## Fbxw2 – F-box/WD repeat-containing protein 2, Mus musculus [Q60584]

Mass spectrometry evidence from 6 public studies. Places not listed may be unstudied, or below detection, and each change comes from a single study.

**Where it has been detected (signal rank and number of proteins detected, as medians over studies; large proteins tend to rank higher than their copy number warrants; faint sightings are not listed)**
femur  #1300 of 6200 (1 study)
pelvis  #1800 of 6100 (1 study)
forearm bone  #1900 of 6400 (1 study)
calvaria  #2000 of 4600 (1 study)
subcutaneous adipose tissue  #3800 of 8700 (1 study)
visceral adipose tissue  #4500 of 8700 (1 study)

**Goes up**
sorted male germ cells from mouse testis | zygotene vs leptotene spermatocytes | 1.9x (n=3)

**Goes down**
CD8+ T cells from wild-type mice | CD3/CD28 stimulation for 48 h vs not stimulated, Foxk1 knockout | quantified only in KO unstimulated (n=4)
sorted blood reticulocytes of mice | Maea conditional knockout (Vav1-Cre) vs wild type | 1.5x (n=2)

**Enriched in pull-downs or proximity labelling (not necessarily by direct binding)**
biotin-phenol proximity-labeled streptavidin pull-downs from AAV-infected primary mouse cortical neurons | APEX2-CDK3 proximity labeling vs control AAV | quantified only in APEX2-CDK3 (n=3)